== Pregnenolone ==

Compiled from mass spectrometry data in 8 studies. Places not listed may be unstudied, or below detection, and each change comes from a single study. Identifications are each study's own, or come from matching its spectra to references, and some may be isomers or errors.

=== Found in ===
  cord blood serum (Homo sapiens); 1 study
  meconium (Homo sapiens); 1 study
  pancreas (Homo sapiens); 1 study
  blood plasma (Homo sapiens); 1 study
  blood plasma (Macaca mulatta); 1 study
  placenta (Mus musculus); 1 study
  blood serum (Mus musculus); 1 study
  adrenal gland (Rattus norvegicus); 1 study
  liver (Rattus norvegicus); 1 study
  blood plasma (Rattus norvegicus); 1 study
  placenta (Rattus norvegicus); 1 study
  fetal liver (Rattus norvegicus); 1 study
  fetal brain (Rattus norvegicus); 1 study
  feces (microbial community with Panthera pardus); 1 study
  feces (microbial community with Varecia variegata); 1 study